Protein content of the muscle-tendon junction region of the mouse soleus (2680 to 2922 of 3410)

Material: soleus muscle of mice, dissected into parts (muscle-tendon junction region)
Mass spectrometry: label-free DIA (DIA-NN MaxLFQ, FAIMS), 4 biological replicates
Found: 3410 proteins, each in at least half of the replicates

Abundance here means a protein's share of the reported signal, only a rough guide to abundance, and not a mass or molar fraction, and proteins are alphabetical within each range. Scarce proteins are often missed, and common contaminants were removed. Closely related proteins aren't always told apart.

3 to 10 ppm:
AP2-associated protein kinase 1 (Aak1); Acyl-CoA-binding domain-containing protein 5 (Acbd5); Cytosolic acyl coenzyme A thioester hydrolase (Acot7); Fatty acid CoA ligase Acsl3 (Acsl3); Acylphosphatase-1 (Acyp1); Proteasomal ubiquitin receptor ADRM1 (Adrm1); Actin filament-associated protein 1 (Afap1); ATPase family gene 2 protein homolog A (Afg2a); Protein ELYS (Ahctf1); AH receptor-interacting protein (Aip); A-kinase anchor protein 9 (Akap9); Delta-1-pyrroline-5-carboxylate synthase (Aldh18a1); Anaphase-promoting complex subunit 1 (Anapc1).
Rabankyrin-5 (Ankfy1); AP-3 complex subunit delta-1 (Ap3d1); Apolipoprotein C-II (Apoc2); Rho GTPase-activating protein 1 (Arhgap1); Rho GTPase-activating protein 24 (Arhgap24); Rho guanine nucleotide exchange factor 1 (Arhgef1); Armadillo repeat-containing protein 1 (Armc1); Beta-arrestin-1 (Arrb1); Arylsulfatase B (Arsb); Ubiquitin-like modifier-activating enzyme ATG7 (Atg7); Lipid droplet-regulating VLDL assembly factor AUP1 (Aup1); BMP-2-inducible protein kinase (Bmp2k); BSD domain-containing protein 1 (Bsdc1).
Peripheral plasma membrane protein CASK (Cask); Cell cycle and apoptosis regulator protein 2 (Ccar2); Coiled-coil domain-containing protein 127 (Ccdc127); Coiled-coil domain-containing protein 134 (Ccdc134); Coiled-coil domain-containing protein 91 (Ccdc91); Coiled-coil domain-containing protein 93 (Ccdc93); Cell division cycle protein 16 homolog (Cdc16); Serine/threonine-protein kinase MRCK beta (Cdc42bpb); Cdc42 effector protein 4 (Cdc42ep4); Parafibromin (Cdc73); Cyclin-dependent kinase 13 (Cdk13); MICOS complex subunit Mic25 (Chchd6); COMM domain-containing protein 4 (Commd4).
COMM domain-containing protein 8 (Commd8); COP9 signalosome complex subunit 6 (Cops6); Coatomer subunit zeta-2 (Copz2); Coronin-1A (Coro1a); Cleavage and polyadenylation specificity factor subunit 2 (Cpsf2); Cleavage and polyadenylation specificity factor subunit 6 (Cpsf6); Carnitine O-palmitoyltransferase 1, liver isoform (Cpt1a); Quinone oxidoreductase-like protein 1 (Cryzl1); Chondroitin sulfate proteoglycan 4 (Cspg4); Pro-cathepsin H (Ctsh); CUE domain-containing protein 2 (Cuedc2); Disabled homolog 2-interacting protein (Dab2ip); Drebrin (Dbn1).
Drebrin-like protein (Dbnl); Dolichyl-diphosphooligosaccharide--protein glycosyltransferase 48 kDa subunit (Ddost); ATP-dependent RNA helicase DDX18 (Ddx18); ATP-dependent RNA helicase DDX42 (Ddx42); DnaJ homolog subfamily C member 28 (Dnajc28); Deoxyribonuclease-2-alpha (Dnase2); Dedicator of cytokinesis protein 9 (Dock9); Probable RNA-binding protein EIF1AD (Eif1ad); Translation initiation factor eIF2B subunit delta (Eif2b4); Zinc phosphodiesterase ELAC protein 2 (Elac2); Exocyst complex component 5 (Exoc5); Exocyst complex component 8 (Exoc8); Protein FAM114A2 (Fam114a2).
Constitutive coactivator of PPAR-gamma-like protein 2 (Fam120c); Protein FAM3C (Fam3c); Protein FAM98A (Fam98a); Tyrosine-protein kinase Fer (Fer); FK506-binding protein 15 (Fkbp15); Alpha-ketoglutarate-dependent dioxygenase FTO (Fto); RNA-binding protein FXR2 (Fxr2); Cyclin-G-associated kinase (Gak); Glutamyl-tRNA(Gln) amidotransferase subunit C, mitochondrial (Gatc); Glutamine--fructose-6-phosphate aminotransferase [isomerizing] 1 (Gfpt1); GRB10-interacting GYF protein 2 (Gigyf2); PDZ domain-containing protein GIPC1 (Gipc1); Cytokine-like nuclear factor N-PAC (Glyr1).
Guanine nucleotide-binding protein G(q) subunit alpha (Gnaq); Guanine nucleotide-binding protein G(I)/G(S)/G(O) subunit gamma-T2 (Gngt2); Golgi-associated PDZ and coiled-coil motif-containing protein (Gopc); Glutathione peroxidase 7 (Gpx7); Glutathione S-transferase A3 (Gsta3); GTP-binding protein 1 (Gtpbp1); H-2 class I histocompatibility antigen, K-B alpha chain (H2-K1); GDH/6PGL endoplasmic bifunctional protein (H6pd); Hematopoietic lineage cell-specific protein (Hcls1); Biotin--protein ligase (Hlcs); Heat shock 70 kDa protein 14 (Hspa14); Interferon-activable protein 204 (Ifi204); Interferon-inducible GTPase 1 (Iigp1).
Protein IMPACT (Impact); Inhibitor of carbonic anhydrase (Inhca); Inositol polyphosphate-4-phosphatase type I A (Inpp4a); Integrator complex subunit 3 (Ints3); Integrin beta-4 (Itgb4); Inter-alpha-trypsin inhibitor heavy chain H1 (Itih1); Junctional adhesion molecule C (Jam3); Kinesin light chain 4 (Klc4); Plasma kallikrein (Klkb1); Lysosome-associated membrane glycoprotein 1 (Lamp1); Lysocardiolipin acyltransferase 1 (Lclat1); Lipid droplet-associated hydrolase (Ldah); Leucine-rich repeat-containing protein 57 (Lrrc57).
Leucine-rich repeat flightless-interacting protein 1 (Lrrfip1); U6 snRNA-associated Sm-like protein LSm2 (Lsm2); E3 ubiquitin-protein transferase MAEA (Maea); Matrin-3 (Matr3); Microfibril-associated glycoprotein 4 (Mfap4); Migration and invasion enhancer 1 (Mien1); Myeloid leukemia factor 1 (Mlf1); Neprilysin (Mme); Myeloid cell nuclear differentiation antigen-like protein (Mndal); MOB kinase activator 2 (Mob2); Motile sperm domain-containing protein 2 (Mospd2); Large ribosomal subunit protein bL33m (Mrpl33); Small ribosomal subunit protein bS16m (Mrps16).
Small ribosomal subunit protein mS40 (Mrps18b); Large ribosomal subunit protein mL65 (Mrps30); Small ribosomal subunit protein mS34 (Mrps34); Metastasis-associated protein MTA1 (Mta1); Transcription termination factor 2, mitochondrial (Mterf2); Mitochondrial fission regulator 1-like (Mtfr1l); Monofunctional C1-tetrahydrofolate synthase, mitochondrial (Mthfd1l); Myb-binding protein 1A (Mybbp1a); Myelin expression factor 2 (Myef2); Unconventional myosin-VI (Myo6); Asparagine--tRNA ligase, cytoplasmic (Nars1); Nck-associated protein 1 (Nckap1); Protein NDRG1 (Ndrg1).
Ribosome quality control complex subunit NEMF (Nemf); Nuclear transcription factor Y subunit beta (Nfyb); Neuropilin-1 (Nrp1); 5'(3')-deoxyribonucleotidase, cytosolic type (Nt5c); FMR1-interacting protein NUFIP2 (Nufip2); tRNA N6-adenosine threonylcarbamoyltransferase (Osgep); Oxidoreductase NAD-binding domain-containing protein 1 (Oxnad1); Ig alpha chain C region (P01878); Presenilin-associated rhomboid-like protein, mitochondrial (Parl); Phosphoenolpyruvate carboxykinase [GTP], mitochondrial (Pck2); Pericentriolar material 1 protein (Pcm1); Pericentrin (Pcnt); Programmed cell death protein 10 (Pdcd10).
Myomegalin (Pde4dip); Protein disulfide-isomerase A5 (Pdia5); ATP-dependent 6-phosphofructokinase, platelet type (Pfkp); Phosphatidylinositol 4-phosphate 3-kinase C2 domain-containing subunit alpha (Pik3c2a); Phosphatidylinositol transfer protein beta isoform (Pitpnb); 1-phosphatidylinositol 4,5-bisphosphate phosphodiesterase beta-3 (Plcb3); Phospholipid phosphatase 1 (Plpp1); Calcium-independent phospholipase A2-gamma (Pnpla8); GDP-fucose protein O-fucosyltransferase 2 (Pofut2); Protein O-glucosyltransferase 3 (Poglut3); DNA-directed RNA polymerases I, II, and III subunit RPABC1 (Polr2e); E3 ubiquitin-protein ligase PPP1R11 (Ppp1r11); Protein PRRC1 (Prrc1).
Proteasome inhibitor PI31 subunit (Psmf1); Polypyrimidine tract-binding protein 3 (Ptbp3); Focal adhesion kinase 1 (Ptk2); Tyrosine-protein phosphatase non-receptor type 9 (Ptpn9); Ras-associating and dilute domain-containing protein (Radil); Ran-binding protein 9 (Ranbp9); Ras-interacting protein 1 (Rasip1); RB1-inducible coiled-coil protein 1 (Rb1cc1); RNA-binding protein 25 (Rbm25); RNA binding motif protein, X-linked-like-1 (Rbmxl1); Retinol dehydrogenase 13 (Rdh13); Transcription factor p65 (Rela); Riboflavin kinase (Rfk).
Rho-related GTP-binding protein RhoC (Rhoc); RING finger protein 214 (Rnf214); Dolichyl-diphosphooligosaccharide--protein glycosyltransferase subunit 2 (Rpn2); Protein S100-A6 (S100a6); Sacsin (Sacs); N-terminal kinase-like protein (Scyl1); Protein transport protein Sec24A (Sec24a); Selenoprotein S (Selenos); Septin-5 (Septin5); Corticosteroid-binding globulin (Serpina6); Glia-derived nexin (Serpine2); Serine/threonine-protein kinase SIK3 (Sik3); Superkiller complex protein 8 (Skic8).
Tricarboxylate transport protein, mitochondrial (Slc25a1); SWI/SNF-related matrix-associated actin-dependent regulator of chromatin subfamily A member 2 (Smarca2); Structural maintenance of chromosomes flexible hinge domain-containing protein 1 (Smchd1); Cyclic GMP-AMP phosphodiesterase SMPDL3A (Smpdl3a); Small nuclear ribonucleoprotein Sm D2 (Snrpd2); Signal peptide peptidase-like 2A (Sppl2a); Spermidine synthase (Srm); Serine/arginine-rich splicing factor 6 (Srsf6); Signal transducing adapter molecule 1 (Stam); Metalloreductase STEAP4 (Steap4); Serine/threonine-protein kinase 10 (Stk10); Serine/threonine-protein kinase 38-like (Stk38l); Striatin (Strn).
Syntaxin-16 (Stx16); Syntaxin-18 (Stx18); Syntaxin-4 (Stx4); SUN domain-containing protein 1 (Sun1); Surfeit locus protein 1 (Surf1); Sushi domain-containing protein 2 (Susd2); Transforming acidic coiled-coil-containing protein 1 (Tacc1); Transcription factor EB (Tfeb); Transforming growth factor beta receptor type 3 (Tgfbr3); Threonine synthase-like 1 (Thnsl1); THO complex subunit 2 (Thoc2); Transmembrane 9 superfamily member 2 (Tm9sf2); Transmembrane protein 223 (Tmem223).
TATA element modulatory factor (Tmf1); Thioredoxin-related transmembrane protein 2 (Tmx2); TNFAIP3-interacting protein 1 (Tnip1); Torsin-1A-interacting protein 2 (Tor1aip2); Torsin-1B (Tor1b); Tumor protein D52 (Tpd52); Tumor protein D53 (Tpd52l1); E3 ubiquitin-protein ligase TRIM7 (Trim7); Tetratricopeptide repeat protein 9A (Ttc9); Thioredoxin domain-containing protein 9 (Txndc9); Uveal autoantigen with coiled-coil domains and ankyrin repeats (Uaca); Ubiquitin-conjugating enzyme E2 D3 (Ube2d3); Ubiquitin-conjugating enzyme E2 K (Ube2k).
Ubiquilin-2 (Ubqln2); Ufm1-specific protease 2 (Ufsp2); Cytochrome b-c1 complex subunit 6, mitochondrial (Uqcrh); Uroporphyrinogen decarboxylase (Urod); Ubiquitin carboxyl-terminal hydrolase 39 (Usp39); Vasodilator-stimulated phosphoprotein (Vasp); Deubiquitinating protein VCPIP1 (Vcpip1); Vacuole membrane protein 1 (Vmp1); Serine/threonine-protein kinase VRK1 (Vrk1); Vesicle transport through interaction with t-SNAREs homolog 1B (Vti1b); WASH complex subunit 2 (Washc2); Protein Wiz (Wiz); X-ray repair cross-complementing protein 5 (Xrcc5).
YTH domain-containing family protein 2 (Ythdf2); Protein archease (Zbtb8os); Zinc finger CCCH domain-containing protein 18 (Zc3h18); Zinc finger CCCH-type antiviral protein 1 (Zc3hav1); Zinc finger CCHC domain-containing protein 8 (Zcchc8); Zinc finger MYND domain-containing protein 11 (Zmynd11); Zinc finger protein 22 (Znf22); Zinc finger protein ZPR1 (Zpr1); Zinc finger Ran-binding domain-containing protein 2 (Zranb2).